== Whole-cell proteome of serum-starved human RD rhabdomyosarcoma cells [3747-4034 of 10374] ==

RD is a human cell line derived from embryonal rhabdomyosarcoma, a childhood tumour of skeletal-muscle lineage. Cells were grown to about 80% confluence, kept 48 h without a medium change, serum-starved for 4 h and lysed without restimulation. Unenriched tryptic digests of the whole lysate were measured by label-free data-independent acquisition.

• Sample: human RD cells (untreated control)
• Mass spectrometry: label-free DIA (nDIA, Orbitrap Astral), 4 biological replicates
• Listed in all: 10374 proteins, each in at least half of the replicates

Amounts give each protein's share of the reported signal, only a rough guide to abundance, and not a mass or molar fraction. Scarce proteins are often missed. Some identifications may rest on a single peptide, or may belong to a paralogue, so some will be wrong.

Gene	Description	Share (ppm)	Found in
SMN1	Survival motor neuron protein	33	4/4
PLXNA1	Plexin-A1	33	4/4
PPFIA1	Liprin-alpha-1	33	4/4
DCAKD	Dephospho-CoA kinase domain-containing protein	33	4/4
XAB2	Pre-mRNA-splicing factor SYF1	33	4/4
GRK2	Beta-adrenergic receptor kinase 1	33	4/4
MED12	Mediator of RNA polymerase II transcription subunit 12	32	4/4
RNF25	E3 ubiquitin-protein ligase RNF25	32	4/4
YIPF3	Protein YIPF3	32	4/4
SMG1	Serine/threonine-protein kinase SMG1	32	4/4
CEMIP2	Cell surface hyaluronidase CEMIP2	32	4/4
TMEM256	Transmembrane protein 256	32	4/4
FBXL12	F-box/LRR-repeat protein 12	32	4/4
SFSWAP	Splicing factor, suppressor of white-apricot homolog	32	4/4
PIKFYVE	1-phosphatidylinositol 3-phosphate 5-kinase	32	4/4
WAPL	Wings apart-like protein homolog	32	4/4
PI4K2A	Phosphatidylinositol 4-kinase type 2-alpha	32	4/4
CNPY3	Protein canopy homolog 3	32	4/4
ACAP2	Arf-GAP with coiled-coil, ANK repeat and PH domain-containing protein 2	32	4/4
QNG1	Queuosine 5'-phosphate N-glycosylase/hydrolase	32	4/4
AGAP3	Arf-GAP with GTPase, ANK repeat and PH domain-containing protein 3	32	4/4
SURF1	Surfeit locus protein 1	32	4/4
MPZL1	Myelin protein zero-like protein 1	32	4/4
HCCS	Holocytochrome c-type synthase	32	4/4
SLC7A1	High affinity cationic amino acid transporter 1	32	4/4
BCR	Breakpoint cluster region protein	32	4/4
COX7A2L	Cytochrome c oxidase subunit 7A2-like, mitochondrial	32	4/4
INTS14	Integrator complex subunit 14	32	4/4
LTN1	E3 ubiquitin-protein ligase listerin	32	4/4
PRC1	Protein regulator of cytokinesis 1	32	4/4
HIF1AN	Hypoxia-inducible factor 1-alpha inhibitor	32	4/4
CD82	CD82 antigen	32	4/4
HERC2	E3 ubiquitin-protein ligase HERC2	32	4/4
PACS1	Phosphofurin acidic cluster sorting protein 1	32	4/4
ANKRD26P1	Putative ankyrin repeat domain-containing protein 26-like protein	32	4/4
CDIPT	CDP-diacylglycerol--inositol 3-phosphatidyltransferase	32	4/4
CHD1	Chromodomain-helicase-DNA-binding protein 1	32	4/4
CRAT	Carnitine O-acetyltransferase	32	4/4
NOP14	Nucleolar protein 14	32	4/4
TIMM8A	Mitochondrial import inner membrane translocase subunit Tim8 A	32	4/4
PDCL	Phosducin-like protein	32	4/4
SH3BP4	SH3 domain-binding protein 4	32	4/4
GOLPH3L	Golgi phosphoprotein 3-like	32	4/4
POLR3A	DNA-directed RNA polymerase III subunit RPC1	32	4/4
SNF8	Vacuolar-sorting protein SNF8	32	4/4
TSC2	Tuberin	32	4/4
ACOT8	Acyl-coenzyme A thioesterase 8	32	4/4
SHD	SH2 domain-containing adapter protein D	32	4/4
EML3	Echinoderm microtubule-associated protein-like 3	32	4/4
ATXN7L3B	Ataxin-7-like protein 3B	32	4/4
NUMBL	Numb-like protein	32	4/4
CACNA2D2	Voltage-dependent calcium channel subunit alpha-2/delta-2	32	4/4
PRCC	Proline-rich protein PRCC	32	4/4
SMAD1	Mothers against decapentaplegic homolog 1	32	4/4
SLC39A14	Metal cation symporter ZIP14	32	4/4
OSBPL11	Oxysterol-binding protein-related protein 11	32	4/4
COMMD8	COMM domain-containing protein 8	32	4/4
PPP6R1	Serine/threonine-protein phosphatase 6 regulatory subunit 1	32	4/4
SLX9	Ribosome biogenesis protein SLX9 homolog	32	4/4
CDC16	Cell division cycle protein 16 homolog	32	4/4
LIMS2	LIM and senescent cell antigen-like-containing domain protein 2	32	4/4
UTP11	Probable U3 small nucleolar RNA-associated protein 11	32	4/4
GPR89A/GPR89B	Golgi pH regulator A	32	4/4
MRPS35	Small ribosomal subunit protein mS35	32	4/4
JUND	Transcription factor JunD	32	4/4
DGUOK	Deoxyguanosine kinase, mitochondrial	32	4/4
EFL1	Elongation factor-like GTPase 1	32	4/4
CMTR1	Cap-specific mRNA (nucleoside-2'-O-)-methyltransferase 1	32	4/4
GNAQ	Guanine nucleotide-binding protein G(q) subunit alpha	32	4/4
TRIO	Triple functional domain protein	32	4/4
RIMOC1	RAB7A-interacting MON1-CCZ1 complex subunit 1	32	4/4
DENND10P1	Putative DENN domain-containing protein 10 B	32	4/4
PPP2R1B	Serine/threonine-protein phosphatase 2A 65 kDa regulatory subunit A beta isoform	32	4/4
SNX7	Sorting nexin-7	32	4/4
TIMM9	Mitochondrial import inner membrane translocase subunit Tim9	31	4/4
RGS10	Regulator of G-protein signaling 10	31	4/4
INTS1	Integrator complex subunit 1	31	4/4
PHKG2	Phosphorylase b kinase gamma catalytic chain, liver/testis isoform	31	4/4
TUBGCP3	Gamma-tubulin complex component 3	31	4/4
GOSR1	Golgi SNAP receptor complex member 1	31	4/4
TTK	Dual specificity protein kinase TTK	31	4/4
BORCS5	BLOC-1-related complex subunit 5	31	4/4
YIPF6	Protein YIPF6	31	4/4
FADD	FAS-associated death domain protein	31	4/4
GPSM1	G-protein-signaling modulator 1	31	4/4
CNBP	CCHC-type zinc finger nucleic acid binding protein	31	4/4
CDC42BPA	Serine/threonine-protein kinase MRCK alpha	31	4/4
KANK2	KN motif and ankyrin repeat domain-containing protein 2	31	4/4
UBR1	E3 ubiquitin-protein ligase UBR1	31	4/4
NT5C3B	7-methylguanosine phosphate-specific 5'-nucleotidase	31	4/4
ITGB5	Integrin beta-5	31	4/4
ATAD2	ATPase family AAA domain-containing protein 2	31	4/4
LRCH3	DISP complex protein LRCH3	31	4/4
WDFY1	WD repeat and FYVE domain-containing protein 1	31	4/4
PVR	Poliovirus receptor	31	4/4
SYNPO2	Synaptopodin-2	31	4/4
ACYP2	Acylphosphatase-2	31	4/4
MRPS18B	Small ribosomal subunit protein mS40	31	4/4
ASF1A	Histone chaperone ASF1A	31	4/4
BAZ1A	Bromodomain adjacent to zinc finger domain protein 1A	31	4/4
ACP2	Lysosomal acid phosphatase	31	4/4
MICAL1	[F-actin]-monooxygenase MICAL1	31	4/4
MAP3K9	Mitogen-activated protein kinase kinase kinase 9	31	3/4
LCMT1	Leucine carboxyl methyltransferase 1	31	4/4
CD276	CD276 antigen	31	4/4
ARID2	AT-rich interactive domain-containing protein 2	31	4/4
SMC6	Structural maintenance of chromosomes protein 6	31	4/4
UXT	Protein UXT	31	4/4
COG4	Conserved oligomeric Golgi complex subunit 4	31	4/4
LAMTOR4	Ragulator complex protein LAMTOR4	31	4/4
ZGPAT	Zinc finger CCCH-type with G patch domain-containing protein	31	4/4
LZTFL1	Leucine zipper transcription factor-like protein 1	31	4/4
POLE	DNA polymerase epsilon catalytic subunit A	31	4/4
PDZD7	PDZ domain-containing protein 7	31	4/4
TRAPPC1	Trafficking protein particle complex subunit 1	31	4/4
PRMT3	Protein arginine N-methyltransferase 3	31	4/4
CDK7	Cyclin-dependent kinase 7	31	4/4
RSL24D1	Probable ribosome biogenesis protein RLP24	31	4/4
PRP4K	Serine/threonine-protein kinase PRP4 homolog	31	4/4
SASS6	Spindle assembly abnormal protein 6 homolog	31	4/4
AKT1S1	Proline-rich AKT1 substrate 1	31	4/4
GTF2H4	General transcription factor IIH subunit 4	31	4/4
GALNS	N-acetylgalactosamine-6-sulfatase	31	4/4
HACD2	Very-long-chain (3R)-3-hydroxyacyl-CoA dehydratase 2	31	4/4
PRKG1	cGMP-dependent protein kinase 1	31	4/4
LRP1	Prolow-density lipoprotein receptor-related protein 1	31	4/4
MARK2	Serine/threonine-protein kinase MARK2	31	4/4
VPS11	Vacuolar protein sorting-associated protein 11 homolog	31	4/4
SPAG5	Sperm-associated antigen 5	31	4/4
TOR1B	Torsin-1B	31	4/4
MZT2B	Mitotic-spindle organizing protein 2B	31	4/4
SLC25A17	Peroxisomal membrane protein PMP34	30	4/4
DLGAP4	Disks large-associated protein 4	30	4/4
PCK2	Phosphoenolpyruvate carboxykinase [GTP], mitochondrial	30	4/4
ARMCX1	Armadillo repeat-containing X-linked protein 1	30	4/4
EIF2D	Eukaryotic translation initiation factor 2D	30	4/4
SLC5A6	Sodium-dependent multivitamin transporter	30	4/4
SMARCAD1	SWI/SNF-related matrix-associated actin-dependent regulator of chromatin subfamily A containing DEAD/H box 1	30	4/4
PNMA1	Paraneoplastic antigen Ma1	30	4/4
KIF20A	Kinesin-like protein KIF20A	30	4/4
STAT5A	Signal transducer and activator of transcription 5A	30	4/4
RCOR3	REST corepressor 3	30	4/4
SLC27A5	Long-chain fatty acid transport protein 5	30	4/4
MAPK15	Mitogen-activated protein kinase 15	30	4/4
TRIM56	E3 ubiquitin-protein ligase TRIM56	30	4/4
ACADS	Short-chain specific acyl-CoA dehydrogenase, mitochondrial	30	4/4
TAMM41	Phosphatidate cytidylyltransferase, mitochondrial	30	4/4
DOLK	Dolichol kinase	30	4/4
MMAB	Corrinoid adenosyltransferase MMAB	30	4/4
ECSIT	Evolutionarily conserved signaling intermediate in Toll pathway, mitochondrial	30	4/4
PDRG1	p53 and DNA damage-regulated protein 1	30	4/4
PLAU	Urokinase-type plasminogen activator	30	4/4
CYBA	Cytochrome b-245 light chain	30	4/4
MT-CO1	Cytochrome c oxidase subunit 1	30	4/4
LAMA5	Laminin subunit alpha-5	30	4/4
NHEJ1	Non-homologous end-joining factor 1	30	4/4
RFT1	Man(5)GlcNAc(2)-PP-dolichol translocation protein RFT1	30	4/4
RRP8	Ribosomal RNA-processing protein 8	30	4/4
TRIM26	Tripartite motif-containing protein 26	30	4/4
MAGOH	Protein mago nashi homolog	30	4/4
MYO9A	Unconventional myosin-IXa	30	4/4
CEP250	Centrosome-associated protein CEP250	30	4/4
DNAJC17	DnaJ homolog subfamily C member 17	30	4/4
GEMIN7	Gem-associated protein 7	30	4/4
JAM3	Junctional adhesion molecule C	30	4/4
GATM	Glycine amidinotransferase, mitochondrial	30	4/4
MBD2	Methyl-CpG-binding domain protein 2	30	4/4
FOCAD	Focadhesin	30	4/4
FDXR	NADPH:adrenodoxin oxidoreductase, mitochondrial	30	4/4
GBP2	Guanylate-binding protein 2	30	4/4
VKORC1	Vitamin K epoxide reductase complex subunit 1	30	4/4
ANKLE2	Ankyrin repeat and LEM domain-containing protein 2	30	4/4
MAPKAPK2	MAP kinase-activated protein kinase 2	30	4/4
WDR6	tRNA (34-2'-O)-methyltransferase regulator WDR6	30	4/4
DNAH5	Dynein axonemal heavy chain 5	30	4/4
TCP11L1	T-complex protein 11-like protein 1	30	4/4
FMR1	Fragile X messenger ribonucleoprotein 1	30	4/4
SCRN3	Secernin-3	30	4/4
BLOC1S1	Biogenesis of lysosome-related organelles complex 1 subunit 1	30	4/4
NRF1	Nuclear respiratory factor 1	30	4/4
HLTF	Helicase-like transcription factor	30	4/4
SRPK1	SRSF protein kinase 1	30	4/4
DDR2	Discoidin domain-containing receptor 2	30	4/4
NDN	Necdin	30	4/4
AAMDC	Mth938 domain-containing protein	30	4/4
TRIP4	Activating signal cointegrator 1	30	4/4
COMMD3	COMM domain-containing protein 3	30	4/4
THUMPD3	tRNA (guanine(6)-N(2))-methyltransferase THUMP3	30	4/4
TSSC4	U5 small nuclear ribonucleoprotein TSSC4	30	4/4
TMEM209	Transmembrane protein 209	30	4/4
DDX28	Probable ATP-dependent RNA helicase DDX28	30	4/4
SETD3	Actin-histidine N-methyltransferase	30	4/4
POLR2J2	DNA-directed RNA polymerase II subunit RPB11-b1	30	4/4
MRPS33	Small ribosomal subunit protein mS33	30	4/4
REEP3	Receptor expression-enhancing protein 3	30	4/4
C8orf82	UPF0598 protein C8orf82	30	4/4
PRCP	Lysosomal Pro-X carboxypeptidase	30	4/4
TM9SF1	Transmembrane 9 superfamily member 1	30	4/4
EPN2	Epsin-2	30	4/4
MTR	Methionine synthase	30	4/4
PCYOX1L	Prenylcysteine oxidase 1-like	30	4/4
DGCR8	Microprocessor complex subunit DGCR8	30	4/4
EXOC6	Exocyst complex component 6	30	4/4
DCTN6	Dynactin subunit 6	30	4/4
SCAMP2	Secretory carrier-associated membrane protein 2	30	4/4
UGCG	Ceramide glucosyltransferase	30	4/4
WDR55	WD repeat-containing protein 55	29	4/4
PPP1R9B	Neurabin-2	29	4/4
LMCD1	LIM and cysteine-rich domains protein 1	29	4/4
GOLGA4	Golgin subfamily A member 4	29	4/4
RAB6D	Ras-related protein Rab-6D	29	4/4
SLFN11	Schlafen family member 11	29	4/4
INPP4B	Inositol polyphosphate 4-phosphatase type II	29	4/4
FASTKD5	FAST kinase domain-containing protein 5, mitochondrial	29	4/4
ARID1B	AT-rich interactive domain-containing protein 1B	29	4/4
ARAP1	Arf-GAP with Rho-GAP domain, ANK repeat and PH domain-containing protein 1	29	4/4
RBM5	RNA-binding protein 5	29	4/4
LIMCH1	LIM and calponin homology domains-containing protein 1	29	4/4
TMED8	Protein TMED8	29	4/4
STAU2	Double-stranded RNA-binding protein Staufen homolog 2	29	4/4
STRBP	Spermatid perinuclear RNA-binding protein	29	4/4
NCKIPSD	NCK-interacting protein with SH3 domain	29	4/4
SLC38A1	Sodium-coupled neutral amino acid symporter 1	29	4/4
MLF2	Myeloid leukemia factor 2	29	4/4
TMEM201	Transmembrane protein 201	29	4/4
PRKG2	cGMP-dependent protein kinase 2	29	4/4
SOS1	Son of sevenless homolog 1	29	4/4
ICMT	Protein-S-isoprenylcysteine O-methyltransferase	29	4/4
YEATS4	YEATS domain-containing protein 4	29	4/4
CCDC9	Coiled-coil domain-containing protein 9	29	4/4
PLEKHM2	Pleckstrin homology domain-containing family M member 2	29	4/4
MRPS11	Small ribosomal subunit protein uS11m	29	4/4
CASP8	Caspase-8	29	4/4
AMDHD2	N-acetylglucosamine-6-phosphate deacetylase	29	4/4
MTERF4	Transcription termination factor 4, mitochondrial	29	4/4
ABCC1	Multidrug resistance-associated protein 1	29	4/4
SDAD1	Protein SDA1 homolog	29	4/4
GAGE1	G antigen 1	29	4/4
MAPK8IP3	C-Jun-amino-terminal kinase-interacting protein 3	29	4/4
GTF2H2	General transcription factor IIH subunit 2	29	4/4
VPS36	Vacuolar protein-sorting-associated protein 36	29	4/4
GTF2A1L	TFIIA-alpha and beta-like factor	29	4/4
NCAM1	Neural cell adhesion molecule 1	29	4/4
DCP1A	mRNA-decapping enzyme 1A	29	4/4
GUSB	Beta-glucuronidase	29	4/4
VIPAS39	Spermatogenesis-defective protein 39 homolog	29	4/4
MED17	Mediator of RNA polymerase II transcription subunit 17	29	4/4
CTSK	Cathepsin K	29	4/4
OSBPL10	Oxysterol-binding protein-related protein 10	29	4/4
TOM1	Target of Myb1 membrane trafficking protein	29	4/4
WARS2	Tryptophan--tRNA ligase, mitochondrial	29	4/4
YIF1B	Protein YIF1B	29	4/4
HSDL1	Inactive hydroxysteroid dehydrogenase-like protein 1	29	4/4
GOLGA7	Golgin subfamily A member 7	29	4/4
ANKHD1	Ankyrin repeat and KH domain-containing protein 1	29	4/4
GOLPH3	Golgi phosphoprotein 3	29	4/4
MPI	Mannose-6-phosphate isomerase	29	4/4
TMA16	Translation machinery-associated protein 16	29	4/4
NUP42	Nucleoporin NUP42	29	4/4
NGDN	Neuroguidin	29	4/4
CCDC97	Coiled-coil domain-containing protein 97	29	4/4
ANKRD28	Serine/threonine-protein phosphatase 6 regulatory ankyrin repeat subunit A	29	4/4
ADO	2-aminoethanethiol dioxygenase	29	4/4
PPIL2	RING-type E3 ubiquitin-protein ligase PPIL2	29	4/4
PRKD2	Serine/threonine-protein kinase D2	29	4/4
VCPIP1	Deubiquitinating protein VCPIP1	29	4/4
GPR107	Protein GPR107	29	4/4
UNG	Uracil-DNA glycosylase	29	4/4
LYRM4	LYR motif-containing protein 4	29	4/4
CHMP6	Charged multivesicular body protein 6	29	4/4
TTI1	TELO2-interacting protein 1 homolog	29	4/4
ATP6V0A2	V-type proton ATPase 116 kDa subunit a 2	29	4/4
USP48	Ubiquitin carboxyl-terminal hydrolase 48	29	4/4
CSNK1E	Casein kinase I isoform epsilon	29	4/4
ALG8	Dolichyl pyrophosphate Glc1Man9GlcNAc2 alpha-1,3-glucosyltransferase	29	4/4
APBB1IP	Amyloid beta A4 precursor protein-binding family B member 1-interacting protein	29	4/4
MEN1	Menin	29	4/4
TIMM17B	Mitochondrial import inner membrane translocase subunit Tim17-B	29	4/4
CDC123	Translation initiation factor eIF2 assembly protein	29	4/4
KRT73	Keratin, type II cytoskeletal 73	29	4/4
CC2D1A	Coiled-coil and C2 domain-containing protein 1A	29	4/4
ISCU	Iron-sulfur cluster assembly enzyme ISCU	28	4/4
FARP1	FERM, ARHGEF and pleckstrin domain-containing protein 1	28	4/4
AFG2B	ATPase family gene 2 protein homolog B	28	4/4
GEMIN6	Gem-associated protein 6	28	4/4
EMC6	ER membrane protein complex subunit 6	28	4/4
XPNPEP3	Xaa-Pro aminopeptidase 3	28	4/4
DDX55	ATP-dependent RNA helicase DDX55	28	4/4